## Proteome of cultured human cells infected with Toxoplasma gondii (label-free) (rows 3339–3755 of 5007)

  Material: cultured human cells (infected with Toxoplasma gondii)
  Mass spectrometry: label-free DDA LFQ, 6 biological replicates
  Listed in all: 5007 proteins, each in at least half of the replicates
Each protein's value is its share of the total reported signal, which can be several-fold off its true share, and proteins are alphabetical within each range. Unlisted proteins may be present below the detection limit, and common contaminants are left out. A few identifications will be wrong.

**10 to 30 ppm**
  ABCF3 (ATP-binding cassette sub-family F member 3)
  ABHD10 (Palmitoyl-protein thioesterase ABHD10, mitochondrial)
  ACOT9 (Acyl-coenzyme A thioesterase 9, mitochondrial)
  ACTR10 (Actin-related protein 10)
  ADD3 (Gamma-adducin)
  ADO (2-aminoethanethiol dioxygenase)
  AFG2A (ATPase family gene 2 protein homolog A)
  AGAP3 (Arf-GAP with GTPase, ANK repeat and PH domain-containing protein 3)
  AGO2 (Protein argonaute-2)
  AIDA (Axin interactor, dorsalization-associated protein)
  ALG5 (Dolichyl-phosphate beta-glucosyltransferase)
  AMPD2 (AMP deaminase 2)
  ANAPC1 (Anaphase-promoting complex subunit 1)
  ANK3 (Ankyrin-3)
  AP1G1 (AP-1 complex subunit gamma-1)
  ARF4 (ADP-ribosylation factor 4)
  ARFGAP3 (ADP-ribosylation factor GTPase-activating protein 3)
  ARHGEF7 (Rho guanine nucleotide exchange factor 7)
  ARMCX3 (Armadillo repeat-containing X-linked protein 3)
  ARPIN (Arpin)
  ARRB2 (Beta-arrestin-2)
  ASCC2 (Activating signal cointegrator 1 complex subunit 2)
  ASDURF (ASNSD1 upstream open reading frame protein)
  ASH2L (Set1/Ash2 histone methyltransferase complex subunit ASH2)
  ATAD2 (ATPase family AAA domain-containing protein 2)
  ATP6AP1 (V-type proton ATPase subunit S1)
  ATP6V1F (V-type proton ATPase subunit F)
  B3GAT3 (Galactosylgalactosylxylosylprotein 3-beta-glucuronosyltransferase 3)
  BCAT1 (Branched-chain-amino-acid aminotransferase, cytosolic)
  BCKDK (Branched-chain alpha-ketoacid dehydrogenase kinase)
  BIRC6 (Dual E2 ubiquitin-conjugating enzyme/E3 ubiquitin-protein ligase BIRC6)
  BLOC1S2 (Biogenesis of lysosome-related organelles complex 1 subunit 2)
  BLOC1S3 (Biogenesis of lysosome-related organelles complex 1 subunit 3)
  BNIP1 (Vesicle transport protein SEC20)
  BORCS6 (BLOC-1-related complex subunit 6)
  BPHL (Serine hydrolase BPHL)
  BRAT1 (Integrator complex assembly factor BRAT1)
  BRD3 (Bromodomain-containing protein 3)
  BRD8 (Bromodomain-containing protein 8)
  C19orf25 (UPF0449 protein C19orf25)
  CAPN1 (Calpain-1 catalytic subunit)
  CASP3 (Caspase-3)
  CCNT1 (Cyclin-T1)
  CCS (Copper chaperone for superoxide dismutase)
  CDC26 (Anaphase-promoting complex subunit CDC26)
  CDC34 (Ubiquitin-conjugating enzyme E2 R1)
  CDC40 (Pre-mRNA-processing factor 17)
  CDC7 (Cell division cycle 7-related protein kinase)
  CDCA5 (Sororin)
  CDK5RAP1 (Mitochondrial tRNA methylthiotransferase CDK5RAP1)
  CDKN2AIP (CDKN2A-interacting protein)
  CENPE (Centromere-associated protein E)
  CENPH (Centromere protein H)
  CEP131 (Centrosomal protein of 131 kDa)
  CERS2 (Ceramide synthase 2)
  CHD7 (Chromodomain-helicase-DNA-binding protein 7)
  CHMP3 (Charged multivesicular body protein 3)
  CHMP6 (Charged multivesicular body protein 6)
  CMC2 (COX assembly mitochondrial protein 2 homolog)
  CNOT9 (CCR4-NOT transcription complex subunit 9)
  COMMD8 (COMM domain-containing protein 8)
  COX20 (Cytochrome c oxidase assembly protein COX20, mitochondrial)
  CRLF3 (Cytokine receptor-like factor 3)
  CRYZL1 (Quinone oxidoreductase-like protein 1)
  CTDSPL2 (CTD small phosphatase-like protein 2)
  CTSL (Procathepsin L)
  CUL5 (Cullin-5)
  DBR1 (Lariat debranching enzyme)
  DCAKD (Dephospho-CoA kinase domain-containing protein)
  DCTN5 (Dynactin subunit 5)
  DCTN6 (Dynactin subunit 6)
  DDX49 (Probable ATP-dependent RNA helicase DDX49)
  DDX55 (ATP-dependent RNA helicase DDX55)
  DEGS1 (Sphingolipid delta(4)-desaturase DES1)
  DHODH (Dihydroorotate dehydrogenase (quinone), mitochondrial)
  DHX33 (ATP-dependent RNA helicase DHX33)
  DHX40 (Probable ATP-dependent RNA helicase DHX40)
  DICER1 (Endoribonuclease Dicer)
  DLG1 (Disks large homolog 1)
  DNAAF10 (Dynein axonemal assembly factor 10)
  DPH2 (2-(3-amino-3-carboxypropyl)histidine synthase subunit 2)
  DSN1 (Kinetochore-associated protein DSN1 homolog)
  DUSP11 (RNA/RNP complex-1-interacting phosphatase)
  DYNC1LI2 (Cytoplasmic dynein 1 light intermediate chain 2)
  EARS2 (Nondiscriminating glutamyl-tRNA synthetase EARS2, mitochondrial)
  EIF4ENIF1 (Eukaryotic translation initiation factor 4E transporter)
  EIF4G3 (Eukaryotic translation initiation factor 4 gamma 3)
  EMC4 (ER membrane protein complex subunit 4)
  EPHX1 (Epoxide hydrolase 1)
  ERLIN1 (Erlin-1)
  EXOC4 (Exocyst complex component 4)
  EXOC7 (Exocyst complex component 7)
  EXOC8 (Exocyst complex component 8)
  EXOG (Nuclease EXOG, mitochondrial)
  FAM114A2 (Protein FAM114A2)
  FAM171A2 (Protein FAM171A2)
  FAR1 (Fatty acyl-CoA reductase 1)
  FASTKD5 (FAST kinase domain-containing protein 5, mitochondrial)
  FDX1 (Adrenodoxin, mitochondrial)
  FKBP15 (FK506-binding protein 15)
  FOXC1 (Forkhead box protein C1)
  FRA10AC1 (Protein FRA10AC1)
  FYTTD1 (UAP56-interacting factor)
  GAA (Lysosomal alpha-glucosidase)
  GABPA (GA-binding protein alpha chain)
  GATB (Glutamyl-tRNA(Gln) amidotransferase subunit B, mitochondrial)
  GBE1 (1,4-alpha-glucan-branching enzyme)
  GCLM (Glutamate--cysteine ligase regulatory subunit)
  GCSH (Glycine cleavage system H protein, mitochondrial)
  GEMIN7 (Gem-associated protein 7)
  GFUS (GDP-L-fucose synthase)
  GGCT (Gamma-glutamylcyclotransferase)
  GGH (Gamma-glutamyl hydrolase)
  GIT1 (ARF GTPase-activating protein GIT1)
  GLDC (Glycine dehydrogenase (decarboxylating), mitochondrial)
  GLMN (Glomulin)
  GLRX5 (Glutaredoxin-related protein 5, mitochondrial)
  GMPR2 (GMP reductase 2)
  GNAI2 (Guanine nucleotide-binding protein G(i) subunit alpha-2)
  GNL1 (Guanine nucleotide-binding protein-like 1)
  GOLPH3L (Golgi phosphoprotein 3-like)
  GON7 (EKC/KEOPS complex subunit GON7)
  GPALPP1 (GPALPP motifs-containing protein 1)
  GPATCH8 (G patch domain-containing protein 8)
  GPN1 (GPN-loop GTPase 1)
  GPX4 (Phospholipid hydroperoxide glutathione peroxidase GPX4)
  GSN (Gelsolin)
  GTF3C2 (General transcription factor 3C polypeptide 2)
  HIP1R (Huntingtin-interacting protein 1-related protein)
  HMCES (Abasic site processing protein HMCES)
  HMGN3 (High mobility group nucleosome-binding domain-containing protein 3)
  HMMR (Hyaluronan mediated motility receptor)
  HTRA2 (Serine protease HTRA2, mitochondrial)
  ILK (Scaffold protein ILK)
  INTS12 (Integrator complex subunit 12)
  IPO8 (Importin-8)
  ISCU (Iron-sulfur cluster assembly enzyme ISCU)
  ISOC1 (Isochorismatase domain-containing protein 1)
  ITCH (E3 ubiquitin-protein ligase Itchy homolog)
  KAT8 (Histone acetyltransferase KAT8)
  KCTD15 (BTB/POZ domain-containing protein KCTD15)
  KIF7 (Kinesin-like protein KIF7)
  KIN (DNA/RNA-binding protein KIN17)
  KNSTRN (Small kinetochore-associated protein)
  LAMTOR2 (Ragulator complex protein LAMTOR2)
  LEMD2 (LEM domain-containing protein 2)
  LSG1 (Large subunit GTPase 1 homolog)
  LSM14B (Protein LSM14 homolog B)
  LYPLA2 (Acyl-protein thioesterase 2)
  LYPLAL1 (Lysophospholipase-like protein 1)
  LYRM2 (LYR motif-containing protein 2)
  M6PR (Cation-dependent mannose-6-phosphate receptor)
  MAEA (E3 ubiquitin-protein transferase MAEA)
  MAP1LC3B/MAP1LC3B2 (Microtubule-associated protein 1 light chain 3 beta)
  MAP2K4 (Dual specificity mitogen-activated protein kinase kinase 4)
  MCCC1 (Methylcrotonoyl-CoA carboxylase subunit alpha, mitochondrial)
  MEAF6 (Chromatin modification-related protein MEAF6)
  MED1 (Mediator of RNA polymerase II transcription subunit 1)
  MED22 (Mediator of RNA polymerase II transcription subunit 22)
  MED29 (Mediator of RNA polymerase II transcription subunit 29)
  MFF (Mitochondrial fission factor)
  MICALL1 (MICAL-like protein 1)
  MID1IP1 (Mid1-interacting protein 1)
  MIS18A (Protein Mis18-alpha)
  MLEC (Malectin)
  MMUT (Methylmalonyl-CoA mutase, mitochondrial)
  MPHOSPH8 (M-phase phosphoprotein 8)
  MRPL32 (Large ribosomal subunit protein bL32m)
  MRPL33 (Large ribosomal subunit protein bL33m)
  MRPL35 (Large ribosomal subunit protein bL35m)
  MRPS21 (Small ribosomal subunit protein bS21m)
  MSTO1 (Protein misato homolog 1)
  MTG1 (Mitochondrial ribosome-associated GTPase 1)
  MYO1C (Unconventional myosin-Ic)
  MYO1D (Unconventional myosin-Id)
  NABP2 (SOSS complex subunit B1)
  NCK1 (SH2/SH3 adapter protein NCK1)
  NCOR1 (Nuclear receptor corepressor 1)
  NDUFA11 (NADH dehydrogenase [ubiquinone] 1 alpha subcomplex subunit 11)
  NDUFS4 (NADH dehydrogenase [ubiquinone] iron-sulfur protein 4, mitochondrial)
  NECAP2 (Adaptin ear-binding coat-associated protein 2)
  NEMF (Ribosome quality control complex subunit NEMF)
  NFRKB (Nuclear factor related to kappa-B-binding protein)
  NFU1 (NFU1 iron-sulfur cluster scaffold homolog, mitochondrial)
  NFX1 (Transcriptional repressor NF-X1)
  NGRN (Neugrin)
  NIF3L1 (NIF3-like protein 1)
  NKTR (NK-tumor recognition protein)
  NME3 (Nucleoside diphosphate kinase 3)
  NME4 (Nucleoside diphosphate kinase, mitochondrial)
  NOPCHAP1 (NOP protein chaperone 1)
  NSD1 (Histone-lysine N-methyltransferase, H3 lysine-36 specific)
  NUBP1 (Cytosolic Fe-S cluster assembly factor NUBP1)
  NUBP2 (Cytosolic Fe-S cluster assembly factor NUBP2)
  NUDT16 (U8 snoRNA-decapping enzyme)
  NUP188 (Nucleoporin NUP188)
  NUP37 (Nucleoporin Nup37)
  NUP85 (Nuclear pore complex protein Nup85)
  OCLN (Occludin)
  OGFOD1 (Prolyl 3-hydroxylase OGFOD1)
  ORC3 (Origin recognition complex subunit 3)
  ORC6 (Origin recognition complex subunit 6)
  OSBPL11 (Oxysterol-binding protein-related protein 11)
  OSBPL8 (Oxysterol-binding protein-related protein 8)
  P4HA2 (Prolyl 4-hydroxylase subunit alpha-2)
  PACSIN3 (Protein kinase C and casein kinase substrate in neurons protein 3)
  PAIP1 (Polyadenylate-binding protein-interacting protein 1)
  PALLD (Palladin)
  PAXBP1 (PAX3- and PAX7-binding protein 1)
  PDF (Peptide deformylase, mitochondrial)
  PDRG1 (p53 and DNA damage-regulated protein 1)
  PEX5 (Peroxisomal targeting signal 1 receptor)
  PI4K2A (Phosphatidylinositol 4-kinase type 2-alpha)
  PI4KB (Phosphatidylinositol 4-kinase beta)
  PIK3C2A (Phosphatidylinositol 4-phosphate 3-kinase C2 domain-containing subunit alpha)
  PLBD2 (Putative phospholipase B-like 2)
  PLD3 (5'-3' exonuclease PLD3)
  PML (Protein PML)
  POLD2 (DNA polymerase delta subunit 2)
  POLR1B (DNA-directed RNA polymerase I subunit RPA2)
  POLR2J/POLR2J3/POLR2J2 (DNA-directed RNA polymerase II subunit RPB11-a)
  POLR3B (DNA-directed RNA polymerase III subunit RPC2)
  POLR3F (DNA-directed RNA polymerase III subunit RPC6)
  POMP (Proteasome maturation protein)
  POP4 (Ribonuclease P protein subunit p29)
  POU2F1 (POU domain, class 2, transcription factor 1)
  PPP4C (Serine/threonine-protein phosphatase 4 catalytic subunit)
  PRKAA1 (5'-AMP-activated protein kinase catalytic subunit alpha-1)
  PRKAA2 (5'-AMP-activated protein kinase catalytic subunit alpha-2)
  PRKCD (Protein kinase C delta type)
  PTPA (Serine/threonine-protein phosphatase 2A activator)
  PURB (Transcriptional regulator protein Pur-beta)
  QTRT2 (Queuine tRNA-ribosyltransferase accessory subunit 2)
  RABL3 (Rab-like protein 3)
  RABL6 (Rab-like protein 6)
  RAMAC (RNA guanine-N7 methyltransferase activating subunit)
  RBBP5 (Retinoblastoma-binding protein 5)
  RBFOX2 (RNA binding protein fox-1 homolog 2)
  RBM38/RBM24 (RNA-binding protein 38)
  RBM5 (RNA-binding protein 5)
  RBM7 (RNA-binding protein 7)
  RBMS1 (RNA-binding motif, single-stranded-interacting protein 1)
  RDH13 (Retinol dehydrogenase 13)
  RFK (Riboflavin kinase)
  RIC8A (Chaperone Ric-8A)
  RIMOC1 (RAB7A-interacting MON1-CCZ1 complex subunit 1)
  RNASEH2C (Ribonuclease H2 subunit C)
  RNF181 (E3 ubiquitin-protein ligase RNF181)
  RPAP2 (Putative RNA polymerase II subunit B1 CTD phosphatase RPAP2)
  RPP25 (Ribonuclease P protein subunit p25)
  RPS27L (Ribosomal protein eS27-like)
  SACM1L (Phosphatidylinositol-3-phosphatase SAC1)
  SAMD4B (Protein Smaug homolog 2)
  SAP130 (Histone deacetylase complex subunit SAP130)
  SASS6 (Spindle assembly abnormal protein 6 homolog)
  SCAMP1 (Secretory carrier-associated membrane protein 1)
  SENP3 (Sentrin-specific protease 3)
  SEPHS2 (Selenide, water dikinase 2)
  SETD7 (Histone-lysine N-methyltransferase SETD7)
  SETDB1 (Histone-lysine N-methyltransferase SETDB1)
  SH3PXD2B (SH3 and PX domain-containing protein 2B)
  SIRT1 (NAD-dependent protein deacetylase sirtuin-1)
  SKIC8 (Superkiller complex protein 8)
  SLBP (Histone RNA hairpin-binding protein)
  SLC25A4 (ADP/ATP translocase 1)
  SLC35F6 (Solute carrier family 35 member F6)
  SLC39A14 (Metal cation symporter ZIP14)
  SLU7 (Pre-mRNA-splicing factor SLU7)
  SMARCAD1 (SWI/SNF-related matrix-associated actin-dependent regulator of chromatin subfamily A containing DEAD/H box 1)
  SMARCC2 (SWI/SNF complex subunit SMARCC2)
  SMARCD2 (SWI/SNF-related matrix-associated actin-dependent regulator of chromatin subfamily D member 2)
  SNIP1 (Smad nuclear-interacting protein 1)
  SNTB2 (Beta-2-syntrophin)
  SNX9 (Sorting nexin-9)
  SOAT1 (Sterol O-acyltransferase 1)
  SP3 (Transcription factor Sp3)
  SPECC1L (Cytospin-A)
  SPTY2D1 (Protein SPT2 homolog)
  SRCAP (Helicase SRCAP)
  SREK1IP1 (Protein SREK1IP1)
  SRPK2 (SRSF protein kinase 2)
  SS18 (Protein SSXT)
  SSNA1 (Microtubule nucleation factor SSNA1)
  SSR1 (Translocon-associated protein subunit alpha)
  STAMBP (STAM-binding protein)
  STARD7 (StAR-related lipid transfer protein 7, mitochondrial)
  STK24 (Serine/threonine-protein kinase 24)
  STK4 (Serine/threonine-protein kinase 4)
  STRN (Striatin)
  STRN3 (Striatin-3)
  STXBP1 (Syntaxin-binding protein 1)
  TAX1BP3 (Tax1-binding protein 3)
  TBC1D13 (TBC1 domain family member 13)
  TBRG4 (FAST kinase domain-containing protein 4)
  TCF20 (Transcription factor 20)
  TDRKH (Tudor and KH domain-containing protein)
  TEX264 (Testis-expressed protein 264)
  TFB1M (Dimethyladenosine transferase 1, mitochondrial)
  TFCP2 (Alpha-globin transcription factor CP2)
  TGGT1_202530 (aspartate--tRNA ligase) from Toxoplasma gondii
  TGGT1_202870 (SAP domain-containing protein) from Toxoplasma gondii
  TGGT1_206510 (Toxolysin TLN4) from Toxoplasma gondii
  TGGT1_207170 (Transmembrane protein) from Toxoplasma gondii
  TGGT1_207370 (Uncharacterized protein) from Toxoplasma gondii
  TGGT1_207640 (isoleucine--tRNA ligase) from Toxoplasma gondii
  TGGT1_208450 (Protease inhibitor PI2) from Toxoplasma gondii
  TGGT1_209160 (Glycylpeptide N-tetradecanoyltransferase) from Toxoplasma gondii
  TGGT1_211290 (Rhoptry protein ROP15) from Toxoplasma gondii
  TGGT1_213280 (SAG-related sequence SRS25) from Toxoplasma gondii
  TGGT1_214210 (rRNA pseudouridine synthase) from Toxoplasma gondii
  TGGT1_215775 (Rhoptry protein ROP8) from Toxoplasma gondii
  TGGT1_219520 (Histone arginine methyltransferase PRMT1) from Toxoplasma gondii
  TGGT1_220100 (ribose-phosphate diphosphokinase) from Toxoplasma gondii
  TGGT1_220860 (RNA helicase) from Toxoplasma gondii
  TGGT1_223920 (Rhoptry neck protein RON3) from Toxoplasma gondii
  TGGT1_226000 (Putative ATP synthase) from Toxoplasma gondii
  TGGT1_226030 (AGC kinase) from Toxoplasma gondii
  TGGT1_226380 (Transmembrane protein) from Toxoplasma gondii
  TGGT1_226980 (Uncharacterized protein) from Toxoplasma gondii
  TGGT1_228210 (26S proteasome regulatory subunit) from Toxoplasma gondii
  TGGT1_228630 (MIR domain-containing protein) from Toxoplasma gondii
  TGGT1_230420 (P-type Ca(2+) transporter) from Toxoplasma gondii
  TGGT1_230450 (GMP synthase [glutamine-hydrolyzing]) from Toxoplasma gondii
  TGGT1_231410 (Uncharacterized protein) from Toxoplasma gondii
  TGGT1_232600 (Phospholipase, patatin family protein) from Toxoplasma gondii
  TGGT1_232830 (V-type proton ATPase subunit a) from Toxoplasma gondii
  TGGT1_233210 (Transmembrane protein) from Toxoplasma gondii
  TGGT1_233500 (Triosephosphate isomerase) from Toxoplasma gondii
  TGGT1_236910 (Putative U2 snRNP auxiliary factor) from Toxoplasma gondii
  TGGT1_239490 (2-oxoisovalerate dehydrogenase subunit alpha) from Toxoplasma gondii
  TGGT1_239530 (alanine--glyoxylate transaminase) from Toxoplasma gondii
  TGGT1_240690 (S-adenosylmethionine synthase) from Toxoplasma gondii
  TGGT1_243950 (Prohibitin) from Toxoplasma gondii
  TGGT1_244250 (Uncharacterized protein) from Toxoplasma gondii
  TGGT1_249590 (Proteasome subunit alpha type) from Toxoplasma gondii
  TGGT1_251880 (tyrosine--tRNA ligase) from Toxoplasma gondii
  TGGT1_252360 (non-specific serine/threonine protein kinase) from Toxoplasma gondii
  TGGT1_253900 (Delta-aminolevulinic acid dehydratase) from Toxoplasma gondii
  TGGT1_257350 (Putative eukaryotic translation initiation factor) from Toxoplasma gondii
  TGGT1_257490 (Prefoldin subunit 3) from Toxoplasma gondii
  TGGT1_257990 (Putative heat shock protein 101) from Toxoplasma gondii
  TGGT1_258170 (Uncharacterized protein) from Toxoplasma gondii
  TGGT1_258470 (Inner membrane complex protein 24) from Toxoplasma gondii
  TGGT1_263060 (Proteasome/cyclosome repeat-containing protein) from Toxoplasma gondii
  TGGT1_263850 (Uncharacterized protein) from Toxoplasma gondii
  TGGT1_264040 (Uncharacterized protein) from Toxoplasma gondii
  TGGT1_268835 (Uncharacterized protein) from Toxoplasma gondii
  TGGT1_269885A (Rhoptry metalloprotease toxolysin TLN1) from Toxoplasma gondii
  TGGT1_270360 (Uncharacterized protein) from Toxoplasma gondii
  TGGT1_278830 (Glucose-6-phosphate 1-dehydrogenase) from Toxoplasma gondii
  TGGT1_282170 (CRAL/TRIO domain protein) from Toxoplasma gondii
  TGGT1_284540 (ATP synthase F1, delta subunit protein) from Toxoplasma gondii
  TGGT1_286120 (Prolyl endopeptidase) from Toxoplasma gondii
  TGGT1_289540 (Uncharacterized protein) from Toxoplasma gondii
  TGGT1_289680 (Ras-related protein Rab11) from Toxoplasma gondii
  TGGT1_289750 (Ribosomal-ubiquitin protein RPL40) from Toxoplasma gondii
  TGGT1_289830 (Eukaryotic translation initiation factor 3 subunit I) from Toxoplasma gondii
  TGGT1_290700 (Transmembrane protein) from Toxoplasma gondii
  TGGT1_292920 (Putative heat shock protein 75) from Toxoplasma gondii
  TGGT1_293580 (Prefoldin subunit protein) from Toxoplasma gondii
  TGGT1_293740 (Uncharacterized protein) from Toxoplasma gondii
  TGGT1_294898 (Tetratricopeptide repeat-containing protein) from Toxoplasma gondii
  TGGT1_297810 (Uncharacterized protein) from Toxoplasma gondii
  TGGT1_298610 (GYF domain-containing protein) from Toxoplasma gondii
  TGGT1_300200 (Histone H2A) from Toxoplasma gondii
  TGGT1_300310 (26S proteasome regulatory subunit, S6a family AAA ATpase) from Toxoplasma gondii
  TGGT1_304710 (Eukaryotic peptide chain release factor subunit 1) from Toxoplasma gondii
  TGGT1_304770 (Ubiquitin-conjugating enzyme subfamily protein) from Toxoplasma gondii
  TGGT1_305340 (Corepressor complex CRC230) from Toxoplasma gondii
  TGGT1_308860 (Uncharacterized protein) from Toxoplasma gondii
  TGGT1_309560 (Nmda receptor glutamate-binding chain) from Toxoplasma gondii
  TGGT1_309740 (Small nuclear ribonucleoprotein Sm D3) from Toxoplasma gondii
  TGGT1_310040 (Putative ubiquitin conjugating enzyme E2) from Toxoplasma gondii
  TGGT1_310070 (Putative methyltransferase) from Toxoplasma gondii
  TGGT1_312150 (Transmembrane protein) from Toxoplasma gondii
  TGGT1_313640 (Transmembrane protein) from Toxoplasma gondii
  TGGT1_314100 (peptidylprolyl isomerase) from Toxoplasma gondii
  TGGT1_315490 (Rhoptry protein ROP10) from Toxoplasma gondii
  TGGT1_316340 (Inner membrane complex protein 22) from Toxoplasma gondii
  TGGT1_319350 (SAG-related sequence SRS17B) from Toxoplasma gondii
  TGGT1_411430 (Rhoptry protein ROP5) from Toxoplasma gondii
  THAP11 (THAP domain-containing protein 11)
  TIMM17A (Mitochondrial import inner membrane translocase subunit Tim17-A)
  TIMM23/TIMM23B (Mitochondrial import inner membrane translocase subunit Tim23)
  TIPIN (TIMELESS-interacting protein)
  TMED7 (Transmembrane emp24 domain-containing protein 7)
  TMEM209 (Transmembrane protein 209)
  TOMM7 (Mitochondrial import receptor subunit TOM7 homolog)
  TOPBP1 (DNA topoisomerase 2-binding protein 1)
  TP53RK (EKC/KEOPS complex subunit TP53RK)
  TRIP11 (Thyroid receptor-interacting protein 11)
  TSC2 (Tuberin)
  TSG101 (Tumor susceptibility gene 101 protein)
  TST (Thiosulfate sulfurtransferase)
  TTF2 (Transcription termination factor 2)
  TTK (Dual specificity protein kinase TTK)
  UBE2A (Ubiquitin-conjugating enzyme E2 A)
  UBE2Q1 (Ubiquitin-conjugating enzyme E2 Q1)
  UBFD1 (Ubiquitin domain-containing protein UBFD1)
  UBQLN2 (Ubiquilin-2)
  UBQLN4 (Ubiquilin-4)
  UBXN7 (UBX domain-containing protein 7)
  UIMC1 (BRCA1-A complex subunit RAP80)
  UPF2 (Regulator of nonsense transcripts 2)
  UQCC6 (Ubiquinol-cytochrome c reductase complex assembly factor 6)
  URI1 (Unconventional prefoldin RPB5 interactor 1)
  UTP23 (rRNA-processing protein UTP23 homolog)
  VAMP7 (Vesicle-associated membrane protein 7)
  VPS28 (Vacuolar protein sorting-associated protein 28 homolog)
  VPS33B (Vacuolar protein sorting-associated protein 33B)
  WAPL (Wings apart-like protein homolog)
  WASF2 (Actin-binding protein WASF2)
  XPA (DNA repair protein complementing XP-A cells)
  ZMYM4 (Zinc finger MYM-type protein 4)
  ZNF503 (Zinc finger protein 503)
  ZNHIT6 (Box C/D snoRNA protein 1)
  ZWINT (Outer kinetochore KNL1 complex subunit ZWINT)